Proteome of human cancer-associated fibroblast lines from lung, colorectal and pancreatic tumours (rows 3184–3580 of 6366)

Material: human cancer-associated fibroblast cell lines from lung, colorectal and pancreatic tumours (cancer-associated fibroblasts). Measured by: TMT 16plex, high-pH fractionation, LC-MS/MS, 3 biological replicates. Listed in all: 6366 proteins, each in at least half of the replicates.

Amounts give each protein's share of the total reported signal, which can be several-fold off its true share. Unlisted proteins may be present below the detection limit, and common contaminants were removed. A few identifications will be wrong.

| Symbol | Protein name | Share (ppm) |
| --- | --- | --- |
| MRPL53 | Large ribosomal subunit protein mL53 | 55 |
| KIF20B | Kinesin-like protein KIF20B | 55 |
| UBXN7 | UBX domain-containing protein 7 | 55 |
| PMM1 | Phosphomannomutase 1 | 55 |
| MRPL54 | Large ribosomal subunit protein mL54 | 55 |
| TFB2M | Dimethyladenosine transferase 2, mitochondrial | 55 |
| CRELD2 | Protein disulfide isomerase CRELD2 | 55 |
| SMC6 | Structural maintenance of chromosomes protein 6 | 55 |
| NUMBL | Numb-like protein | 55 |
| ERCC2 | General transcription and DNA repair factor IIH helicase subunit XPD | 55 |
| RBM19 | Probable RNA-binding protein 19 | 55 |
| IPO8 | Importin-8 | 55 |
| VTI1B | Vesicle transport through interaction with t-SNAREs homolog 1B | 55 |
| PREPL | Prolyl endopeptidase-like | 55 |
| PRCP | Lysosomal Pro-X carboxypeptidase | 55 |
| SECISBP2L | Selenocysteine insertion sequence-binding protein 2-like | 55 |
| NAA20 | N-alpha-acetyltransferase 20 | 54 |
| TIMM9 | Mitochondrial import inner membrane translocase subunit Tim9 | 54 |
| NDUFB8 | NADH dehydrogenase [ubiquinone] 1 beta subcomplex subunit 8, mitochondrial | 54 |
| GRN | Progranulin | 54 |
| TEP1 | Telomerase protein component 1 | 54 |
| FRG1 | Protein FRG1 | 54 |
| TBK1 | Serine/threonine-protein kinase TBK1 | 54 |
| PPP2R5A | Serine/threonine-protein phosphatase 2A 56 kDa regulatory subunit alpha isoform | 54 |
| LTV1 | Protein LTV1 homolog | 54 |
| PPP6R2 | Serine/threonine-protein phosphatase 6 regulatory subunit 2 | 54 |
| UBE2V1 | Ubiquitin-conjugating enzyme E2 variant 1 | 54 |
| SLC25A22 | Mitochondrial glutamate carrier 1 | 54 |
| CDC42EP3 | Cdc42 effector protein 3 | 54 |
| RPS27 | Small ribosomal subunit protein eS27 | 54 |
| COX6C | Cytochrome c oxidase subunit 6C | 54 |
| POLR2D | DNA-directed RNA polymerase II subunit RPB4 | 54 |
| MRI1 | Methylthioribose-1-phosphate isomerase | 54 |
| PARP9 | Protein mono-ADP-ribosyltransferase PARP9 | 54 |
| SHARPIN | Sharpin | 54 |
| INCENP | Inner centromere protein | 54 |
| ACTBL2 | Beta-actin-like protein 2 | 54 |
| HLTF | Helicase-like transcription factor | 54 |
| CSTF2 | Cleavage stimulation factor subunit 2 | 54 |
| CHD1 | Chromodomain-helicase-DNA-binding protein 1 | 54 |
| SLC35A2 | UDP-galactose translocator | 54 |
| ISCU | Iron-sulfur cluster assembly enzyme ISCU | 54 |
| DHTKD1 | 2-oxoadipate dehydrogenase complex component E1 | 54 |
| LUC7L | Putative RNA-binding protein Luc7-like 1 | 54 |
| SMC5 | Structural maintenance of chromosomes protein 5 | 54 |
| RHOT2 | Mitochondrial Rho GTPase 2 | 54 |
| ALG2 | Alpha-1,3/1,6-mannosyltransferase ALG2 | 54 |
| MPP1 | 55 kDa erythrocyte membrane protein | 54 |
| HTATIP2 | Protein HTATIP2 | 54 |
| PAIP1 | Polyadenylate-binding protein-interacting protein 1 | 54 |
| CCN2 | CCN family member 2 | 54 |
| HABP4 | Intracellular hyaluronan-binding protein 4 | 54 |
| GTF3C4 | General transcription factor 3C polypeptide 4 | 54 |
| CAMK2G | Calcium/calmodulin-dependent protein kinase type II subunit gamma | 53 |
| UGCG | Ceramide glucosyltransferase | 53 |
| AVEN | Cell death regulator Aven | 53 |
| MICU2 | Calcium uptake protein 2, mitochondrial | 53 |
| ADIRF | Adipogenesis regulatory factor | 53 |
| DRAP1 | Dr1-associated corepressor | 53 |
| PLEC | Plectin | 53 |
| SSH1 | Protein phosphatase Slingshot homolog 1 | 53 |
| THYN1 | Thymocyte nuclear protein 1 | 53 |
| PNO1 | RNA-binding protein PNO1 | 53 |
| MSTO1 | Protein misato homolog 1 | 53 |
| DPH1 | 2-(3-amino-3-carboxypropyl)histidine synthase subunit 1 | 53 |
| COMMD2 | COMM domain-containing protein 2 | 53 |
| EHHADH | Peroxisomal bifunctional enzyme | 53 |
| SPDL1 | Protein Spindly | 53 |
| MAN1A2 | Mannosyl-oligosaccharide 1,2-alpha-mannosidase IB | 53 |
| PARVB | Beta-parvin | 53 |
| JPT1 | Jupiter microtubule associated homolog 1 | 53 |
| YIF1B | Protein YIF1B | 53 |
| TOX4 | TOX high mobility group box family member 4 | 53 |
| RMND1 | Required for meiotic nuclear division protein 1 homolog | 53 |
| PPIE | Peptidyl-prolyl cis-trans isomerase E | 53 |
| ARGLU1 | Arginine and glutamate-rich protein 1 | 53 |
| TAF6 | Transcription initiation factor TFIID subunit 6 | 53 |
| TBL1XR1 | F-box-like/WD repeat-containing protein TBL1XR1 | 53 |
| SAP30BP | SAP30-binding protein | 53 |
| RDH14 | Retinol dehydrogenase 14 | 53 |
| LGALS3BP | Galectin-3-binding protein | 53 |
| MAP3K7 | Mitogen-activated protein kinase kinase kinase 7 | 53 |
| LRRC8C | Volume-regulated anion channel subunit LRRC8C | 53 |
| DDX54 | ATP-dependent RNA helicase DDX54 | 53 |
| MALT1 | Mucosa-associated lymphoid tissue lymphoma translocation protein 1 | 53 |
| RNF214 | RING finger protein 214 | 53 |
| AAMDC | Mth938 domain-containing protein | 53 |
| MRPS5 | Small ribosomal subunit protein uS5m | 53 |
| PNKP | Bifunctional polynucleotide phosphatase/kinase | 53 |
| GSDMD | Gasdermin-D | 53 |
| PYCR2 | Pyrroline-5-carboxylate reductase 2 | 52 |
| GPAA1 | GPI-anchor transamidase component GPAA1 | 52 |
| SIN3B |  | 52 |
| GPD1L | Glycerol-3-phosphate dehydrogenase 1-like protein | 52 |
| RABEP2 | Rab GTPase-binding effector protein 2 | 52 |
| TJAP1 | Tight junction-associated protein 1 | 52 |
| TK1 | Thymidine kinase, cytosolic | 52 |
| SCAMP3 | Secretory carrier-associated membrane protein 3 | 52 |
| TUBB2A | Tubulin beta-2A chain | 52 |
| SERPINB8 | Serpin B8 | 52 |
| ARHGAP5 | Rho GTPase-activating protein 5 | 52 |
| DIP2B | Disco-interacting protein 2 homolog B | 52 |
| MEIS2 | Homeobox protein Meis2 | 52 |
| COG6 | Conserved oligomeric Golgi complex subunit 6 | 52 |
| PRCC | Proline-rich protein PRCC | 52 |
| RACGAP1 | Rac GTPase-activating protein 1 | 52 |
| RIOX2 | Ribosomal oxygenase 2 | 52 |
| CASP8 | Caspase-8 | 52 |
| BRD4 | Bromodomain-containing protein 4 | 52 |
| POLR3A | DNA-directed RNA polymerase III subunit RPC1 | 52 |
| DHCR24 | Delta(24)-sterol reductase | 52 |
| SLC2A1 | Solute carrier family 2, facilitated glucose transporter member 1 | 52 |
| DOCK9 | Dedicator of cytokinesis protein 9 | 52 |
| SNX7 | Sorting nexin-7 | 52 |
| NCDN | Neurochondrin | 52 |
| OCIAD1 | OCIA domain-containing protein 1 | 52 |
| PPP3R1 | Calcineurin subunit B type 1 | 52 |
| ZC3H7A | Zinc finger CCCH domain-containing protein 7A | 52 |
| HLA-H | Putative HLA class I histocompatibility antigen, alpha chain H | 52 |
| COG5 | Conserved oligomeric Golgi complex subunit 5 | 52 |
| PSMF1 | Proteasome inhibitor PI31 subunit | 52 |
| EML1 | Echinoderm microtubule-associated protein-like 1 | 52 |
| LIMD1 | LIM domain-containing protein 1 | 52 |
| PPP1R2 | Protein phosphatase inhibitor 2 | 52 |
| NCBP3 | Nuclear cap-binding protein subunit 3 | 52 |
| ITSN2 | Intersectin-2 | 52 |
| STARD13 | StAR-related lipid transfer protein 13 | 52 |
| ORC4 | Origin recognition complex subunit 4 | 52 |
| GATAD2B | Transcriptional repressor p66-beta | 51 |
| MBNL1 | Muscleblind-like protein 1 | 51 |
| TRIM32 | E3 ubiquitin-protein ligase TRIM32 | 51 |
| CSTF1 | Cleavage stimulation factor subunit 1 | 51 |
| DDX41 | Probable ATP-dependent RNA helicase DDX41 | 51 |
| PLBD2 | Putative phospholipase B-like 2 | 51 |
| CST3 | Cystatin-C | 51 |
| RFC5 | Replication factor C subunit 5 | 51 |
| SNX33 | Sorting nexin-33 | 51 |
| PPP6R1 | Serine/threonine-protein phosphatase 6 regulatory subunit 1 | 51 |
| RAD23A | UV excision repair protein RAD23 homolog A | 51 |
| C17orf75 | Protein Njmu-R1 | 51 |
| INPP5K | Inositol polyphosphate 5-phosphatase K | 51 |
| PAK1 | Serine/threonine-protein kinase PAK 1 | 51 |
| TBC1D23 | TBC1 domain family member 23 | 51 |
| TRIM22 | E3 ubiquitin-protein ligase TRIM22 | 51 |
| ECD | Protein ecdysoneless homolog | 51 |
| TRIP13 | Pachytene checkpoint protein 2 homolog | 51 |
| MTCH2 | Mitochondrial carrier homolog 2 | 51 |
| BTF3L4 | Transcription factor BTF3 homolog 4 | 51 |
| MRPS18A | Large ribosomal subunit protein mL66 | 51 |
| BABAM1 | BRISC and BRCA1-A complex member 1 | 51 |
| SCAF11 | Protein SCAF11 | 51 |
| CDC40 | Pre-mRNA-processing factor 17 | 51 |
| NEDD4L | E3 ubiquitin-protein ligase NEDD4-like | 51 |
| ATRX | Transcriptional regulator ATRX | 51 |
| CEP170B | Centrosomal protein of 170 kDa protein B | 51 |
| CENPF | Centromere protein F | 51 |
| SLC4A1AP | Kanadaptin | 51 |
| GPR107 | Protein GPR107 | 51 |
| SLC38A10 | Solute carrier family 38 member 10 | 51 |
| PDZD11 | PDZ domain-containing protein 11 | 50 |
| RPL37A | Large ribosomal subunit protein eL43 | 50 |
| XIAP | E3 ubiquitin-protein ligase XIAP | 50 |
| ABHD10 | Palmitoyl-protein thioesterase ABHD10, mitochondrial | 50 |
| RHOC | Rho-related GTP-binding protein RhoC | 50 |
| ATAD1 | Outer mitochondrial transmembrane helix translocase | 50 |
| DCAF7 | DDB1- and CUL4-associated factor 7 | 50 |
| FARP2 | FERM, ARHGEF and pleckstrin domain-containing protein 2 | 50 |
| YBX3 | Y-box-binding protein 3 | 50 |
| SMPD4 | Sphingomyelin phosphodiesterase 4 | 50 |
| BMP2K | BMP-2-inducible protein kinase | 50 |
| RPRD1A | Regulation of nuclear pre-mRNA domain-containing protein 1A | 50 |
| UBE2V2 | Ubiquitin-conjugating enzyme E2 variant 2 | 50 |
| RAB43 | Ras-related protein Rab-43 | 50 |
| CYP20A1 | Cytochrome P450 20A1 | 50 |
| CSRP2 | Cysteine and glycine-rich protein 2 | 50 |
| TANC1 | Protein TANC1 | 50 |
| POLR2L | DNA-directed RNA polymerases I, II, and III subunit RPABC5 | 50 |
| APOO | MICOS complex subunit MIC26 | 50 |
| FAS | Tumor necrosis factor receptor superfamily member 6 | 50 |
| C9orf78 | Splicing factor C9orf78 | 50 |
| RAB27A | Ras-related protein Rab-27A | 50 |
| PDP1 | [Pyruvate dehydrogenase [acetyl-transferring]]-phosphatase 1, mitochondrial | 50 |
| PALS1 | Protein PALS1 | 50 |
| MED29 | Mediator of RNA polymerase II transcription subunit 29 | 50 |
| TOM1L1 | TOM1-like protein 1 | 50 |
| PPM1A | Protein phosphatase 1A | 50 |
| LHPP | Phospholysine phosphohistidine inorganic pyrophosphate phosphatase | 50 |
| PDCL3 | Phosducin-like protein 3 | 50 |
| PPM1F | Protein phosphatase 1F | 50 |
| TRMT1 | tRNA (guanine(26)-N(2))-dimethyltransferase | 50 |
| PTGR2 | Prostaglandin reductase 2 | 50 |
| AFG2B | ATPase family gene 2 protein homolog B | 50 |
| SMARCD2 | SWI/SNF-related matrix-associated actin-dependent regulator of chromatin subfamily D member 2 | 49 |
| GTF2H2 | General transcription factor IIH subunit 2 | 49 |
| PWP1 | Periodic tryptophan protein 1 homolog | 49 |
| NECTIN2 | Nectin-2 | 49 |
| POLR1D | DNA-directed RNA polymerases I and III subunit RPAC2 | 49 |
| LIG1 | DNA ligase 1 | 49 |
| INTS4 | Integrator complex subunit 4 | 49 |
| TJP1 | Tight junction protein 1 | 49 |
| RBM12B | RNA-binding protein 12B | 49 |
| DHRS7B | Dehydrogenase/reductase SDR family member 7B | 49 |
| LOXL2 | Lysyl oxidase homolog 2 | 49 |
| DDHD1 | Phospholipase DDHD1 | 49 |
| AAGAB | Alpha- and gamma-adaptin-binding protein p34 | 49 |
| SMAD3 | Mothers against decapentaplegic homolog 3 | 49 |
| SHCBP1 | SHC SH2 domain-binding protein 1 | 49 |
| EHMT1 | Histone-lysine N-methyltransferase EHMT1 | 49 |
| MAP4K5 | Mitogen-activated protein kinase kinase kinase kinase 5 | 49 |
| INTS12 | Integrator complex subunit 12 | 49 |
| MYORG | Myogenesis-regulating glycosidase | 49 |
| ARHGEF12 | Rho guanine nucleotide exchange factor 12 | 49 |
| IBA57 | Iron-sulfur cluster assembly factor IBA57, mitochondrial | 49 |
| DNAJC16 | DnaJ homolog subfamily C member 16 | 49 |
| MGAT2 | Alpha-1,6-mannosyl-glycoprotein 2-beta-N-acetylglucosaminyltransferase | 49 |
| ISYNA1 | Inositol-3-phosphate synthase 1 | 49 |
| WDR82 | WD repeat-containing protein 82 | 49 |
| PLAT | Tissue-type plasminogen activator | 49 |
| SREK1 | Splicing regulatory glutamine/lysine-rich protein 1 | 49 |
| RBBP5 | Retinoblastoma-binding protein 5 | 49 |
| CHD1L | Chromodomain-helicase-DNA-binding protein 1-like | 49 |
| NLE1 | Notchless protein homolog 1 | 49 |
| SPCS3 | Signal peptidase complex subunit 3 | 49 |
| PEF1 | Peflin | 49 |
| DMAP1 | DNA methyltransferase 1-associated protein 1 | 49 |
| DDX31 | ATP-dependent DNA helicase DDX31 | 48 |
| TRMT6 | tRNA (adenine(58)-N(1))-methyltransferase non-catalytic subunit TRM6 | 48 |
| PPFIBP2 | Liprin-beta-2 | 48 |
| STAT5B | Signal transducer and activator of transcription 5B | 48 |
| SCAMP1 | Secretory carrier-associated membrane protein 1 | 48 |
| PURA | Transcriptional activator protein Pur-alpha | 48 |
| COX7C | Cytochrome c oxidase subunit 7C, mitochondrial | 48 |
| RPTOR | Regulatory-associated protein of mTOR | 48 |
| BET1 | BET1 homolog | 48 |
| MRPS28 | Small ribosomal subunit protein bS1m | 48 |
| NUDT12 | NAD-capped RNA hydrolase NUDT12 | 48 |
| GTF3C3 | General transcription factor 3C polypeptide 3 | 48 |
| BPTF | Nucleosome-remodeling factor subunit BPTF | 48 |
| LSM2 | U6 snRNA-associated Sm-like protein LSm2 | 48 |
| DNPH1 | 5-hydroxymethyl-dUMP N-hydrolase | 48 |
| MTCL1 | Microtubule cross-linking factor 1 | 48 |
| KCTD12 | BTB/POZ domain-containing protein KCTD12 | 48 |
| STK4 | Serine/threonine-protein kinase 4 | 48 |
| RBMS1 | RNA-binding motif, single-stranded-interacting protein 1 | 48 |
| UBL7 | Ubiquitin-like protein 7 | 48 |
| DCAF16 | DDB1- and CUL4-associated factor 16 | 48 |
| RPA2 | Replication protein A 32 kDa subunit | 48 |
| TSPO | Translocator protein | 48 |
| MIEN1 | Migration and invasion enhancer 1 | 48 |
| NCOA5 | Nuclear receptor coactivator 5 | 48 |
| ERBB2 | Receptor tyrosine-protein kinase erbB-2 | 48 |
| NOL7 | U3 small nucleolar RNA-associated protein NOL7 | 48 |
| EPG5 | Ectopic P granules protein 5 homolog | 48 |
| ITPR1 | Inositol 1,4,5-trisphosphate-gated calcium channel ITPR1 | 48 |
| VPS53 | Vacuolar protein sorting-associated protein 53 homolog | 48 |
| MTIF2 | Translation initiation factor IF-2, mitochondrial | 48 |
| HPF1 | Histone PARylation factor 1 | 47 |
| IDI1 | Isopentenyl-diphosphate Delta-isomerase 1 | 47 |
| LIG4 | DNA ligase 4 | 47 |
| FAM136A | Protein FAM136A | 47 |
| SMAP1 | Stromal membrane-associated protein 1 | 47 |
| BSDC1 | BSD domain-containing protein 1 | 47 |
| FADD | FAS-associated death domain protein | 47 |
| PFDN4 | Prefoldin subunit 4 | 47 |
| CCZ1B | Vacuolar fusion protein CCZ1 homolog B | 47 |
| MAPKAPK2 | MAP kinase-activated protein kinase 2 | 47 |
| CDK17 | Cyclin-dependent kinase 17 | 47 |
| NELFE | Negative elongation factor E | 47 |
| ABRAXAS2 | BRISC complex subunit Abraxas 2 | 47 |
| IFRD1 | Interferon-related developmental regulator 1 | 47 |
| ODR4 | Protein odr-4 homolog | 47 |
| FAM32A | Protein FAM32A | 47 |
| VPS36 | Vacuolar protein-sorting-associated protein 36 | 47 |
| APLP2 | Amyloid beta precursor like protein 2 | 47 |
| ALKBH5 | RNA demethylase ALKBH5 | 47 |
| RNASEL | 2-5A-dependent ribonuclease | 47 |
| RPAP1 | RNA polymerase II-associated protein 1 | 47 |
| CHMP5 | Charged multivesicular body protein 5 | 47 |
| CTDP1 | RNA polymerase II subunit A C-terminal domain phosphatase | 47 |
| UTP25 | U3 small nucleolar RNA-associated protein 25 homolog | 47 |
| WDR46 | WD repeat-containing protein 46 | 47 |
| EXOSC3 | Exosome complex component RRP40 | 47 |
| GNPDA2 | Glucosamine-6-phosphate deaminase 2 | 47 |
| BCR | Breakpoint cluster region protein | 47 |
| SNRPD1 | Small nuclear ribonucleoprotein Sm D1 | 47 |
| PHF10 | PHD finger protein 10 | 47 |
| CCNK | Cyclin-K | 47 |
| HAUS6 | HAUS augmin-like complex subunit 6 | 46 |
| LSM1 | U6 snRNA-associated Sm-like protein LSm1 | 46 |
| PLA2G15 | Lysosomal phospholipase A and acyltransferase | 46 |
| TRIM59 | Tripartite motif-containing protein 59 | 46 |
| PLGRKT | Plasminogen receptor (KT) | 46 |
| ASPM | Abnormal spindle-like microcephaly-associated protein | 46 |
| MED23 | Mediator of RNA polymerase II transcription subunit 23 | 46 |
| SIAE | Sialate O-acetylesterase | 46 |
| RIPK2 | Receptor-interacting serine/threonine-protein kinase 2 | 46 |
| NFATC2IP | NFATC2-interacting protein | 46 |
| SRXN1 | Sulfiredoxin-1 | 46 |
| PITHD1 | PITH domain-containing protein 1 | 46 |
| VPS26B | Vacuolar protein sorting-associated protein 26B | 46 |
| SSU72 | RNA polymerase II subunit A C-terminal domain phosphatase SSU72 | 46 |
| HTT | Huntingtin | 46 |
| PHC2 | Polyhomeotic-like protein 2 | 46 |
| NUB1 | NEDD8 ultimate buster 1 | 46 |
| MAPRE2 | Microtubule-associated protein RP/EB family member 2 | 46 |
| NVL | Nuclear valosin-containing protein-like | 46 |
| COL18A1 | Collagen alpha-1(XVIII) chain | 46 |
| RCL1 | RNA 3'-terminal phosphate cyclase-like protein | 46 |
| FIBP | Acidic fibroblast growth factor intracellular-binding protein | 46 |
| YTHDF2 | YTH domain-containing family protein 2 | 46 |
| RAB11FIP1 | Rab11 family-interacting protein 1 | 46 |
| CTNND1 | Catenin delta-1 | 46 |
| SMG9 | Nonsense-mediated mRNA decay factor SMG9 | 46 |
| ZC3H11A | Zinc finger CCCH domain-containing protein 11A | 46 |
| KDM2A | Lysine-specific demethylase 2A | 46 |
| ZYG11B | Protein zyg-11 homolog B | 46 |
| VPS8 | Vacuolar protein sorting-associated protein 8 homolog | 46 |
| SPATS2 | Spermatogenesis-associated serine-rich protein 2 | 46 |
| TRMT1L | tRNA (guanine(27)-N(2))-dimethyltransferase | 46 |
| TSC22D4 | TSC22 domain family protein 4 | 46 |
| MIA2 | Melanoma inhibitory activity protein 2 | 46 |
| DTD1 | D-aminoacyl-tRNA deacylase 1 | 45 |
| MGAT4B | Alpha-1,3-mannosyl-glycoprotein 4-beta-N-acetylglucosaminyltransferase B | 45 |
| NUBPL | Iron-sulfur cluster transfer protein NUBPL | 45 |
| ABCB7 | Iron-sulfur clusters transporter ABCB7, mitochondrial | 45 |
| PAK1IP1 | p21-activated protein kinase-interacting protein 1 | 45 |
| ACBD5 | Acyl-CoA-binding domain-containing protein 5 | 45 |
| FABP5 | Fatty acid-binding protein 5 | 45 |
| VPS50 | Syndetin | 45 |
| PLAUR | Urokinase plasminogen activator surface receptor | 45 |
| RMC1 | Regulator of MON1-CCZ1 complex | 45 |
| PSMG1 | Proteasome assembly chaperone 1 | 45 |
| KIF20A | Kinesin-like protein KIF20A | 45 |
| NSMCE3 | Non-structural maintenance of chromosomes element 3 homolog | 45 |
| DGCR8 | Microprocessor complex subunit DGCR8 | 45 |
| MPDZ | Multiple PDZ domain protein | 45 |
| CRYBG3 | Very large A-kinase anchor protein | 45 |
| MYL6B | Myosin light chain 6B | 45 |
| OCIAD2 | OCIA domain-containing protein 2 | 45 |
| UFSP2 | Ufm1-specific protease 2 | 45 |
| NAA40 | N-alpha-acetyltransferase 40 | 45 |
| SYTL4 | Synaptotagmin-like protein 4 | 45 |
| BRAT1 | Integrator complex assembly factor BRAT1 | 45 |
| HIP1R | Huntingtin-interacting protein 1-related protein | 45 |
| XYLB | Xylulose kinase | 45 |
| STAG2 | Cohesin subunit SA-2 | 45 |
| LANCL2 | LanC-like protein 2 | 45 |
| WDR6 | tRNA (34-2'-O)-methyltransferase regulator WDR6 | 45 |
| ERI1 | 3'-5' exoribonuclease 1 | 45 |
| NOL10 | Nucleolar protein 10 | 45 |
| TRMT11 | tRNA (guanine(10)-N(2))-methyltransferase TRMT11 | 45 |
| ISY1 | Pre-mRNA-splicing factor ISY1 homolog | 45 |
| TIMP1 | Metalloproteinase inhibitor 1 | 45 |
| SPNS1 | Protein spinster homolog 1 | 45 |
| WRNIP1 | ATPase WRNIP1 | 45 |
| MTPAP | Poly(A) RNA polymerase, mitochondrial | 45 |
| DPY30 | Protein dpy-30 homolog | 45 |
| HLA-A | HLA class I histocompatibility antigen, A alpha chain | 45 |
| MRPL22 | Large ribosomal subunit protein uL22m | 45 |
| ATG13 | Autophagy-related protein 13 | 45 |
| GPSM1 | G-protein-signaling modulator 1 | 45 |
| GPATCH8 | G patch domain-containing protein 8 | 45 |
| GLUL | Glutamine synthetase | 45 |
| SNRPC | U1 small nuclear ribonucleoprotein C | 45 |
| SNRNP27 | U4/U6.U5 small nuclear ribonucleoprotein 27 kDa protein | 45 |
| MRPS7 | Small ribosomal subunit protein uS7m | 45 |
| NCAPH2 | Condensin-2 complex subunit H2 | 45 |
| CCND1 | G1/S-specific cyclin-D1 | 45 |
| GRK2 | Beta-adrenergic receptor kinase 1 | 45 |
| CTSK | Cathepsin K | 44 |
| YIPF5 | Protein YIPF5 | 44 |
| NDUFA7 | NADH dehydrogenase [ubiquinone] 1 alpha subcomplex subunit 7 | 44 |
| MAOA | Amine oxidase [flavin-containing] A | 44 |
| CISD1 | CDGSH iron-sulfur domain-containing protein 1 | 44 |
| PPIL1 | Peptidyl-prolyl cis-trans isomerase-like 1 | 44 |
| CDK5 | Cyclin-dependent kinase 5 | 44 |
| MTX3 | Metaxin-3 | 44 |
| PPHLN1 | Periphilin-1 | 44 |
| GLT8D1 | Glycosyltransferase 8 domain-containing protein 1 | 44 |
| ANAPC5 | Anaphase-promoting complex subunit 5 | 44 |
| CENPV | Centromere protein V | 44 |
| TTC4 | Tetratricopeptide repeat protein 4 | 44 |
| ZRANB2 | Zinc finger Ran-binding domain-containing protein 2 | 44 |
| TTC5 | Tetratricopeptide repeat protein 5 | 44 |
| CDC23 | Cell division cycle protein 23 homolog | 44 |
| MMAA | Methylmalonic aciduria type A protein, mitochondrial | 44 |
| EVA1B | Protein eva-1 homolog B | 44 |
| DDI2 | Protein DDI1 homolog 2 | 44 |
| VPS51 | Vacuolar protein sorting-associated protein 51 homolog | 44 |
| MAP7D3 | MAP7 domain-containing protein 3 | 44 |
| LBH | Protein LBH | 44 |
| RICTOR | Rapamycin-insensitive companion of mTOR | 44 |
| ADISSP | Adipose-secreted signaling protein | 44 |
| CANT1 | Soluble calcium-activated nucleotidase 1 | 44 |
| GUF1 | Translation factor GUF1, mitochondrial | 44 |
| ANKRD50 | Ankyrin repeat domain-containing protein 50 | 44 |
| GAR1 | H/ACA ribonucleoprotein complex subunit 1 | 44 |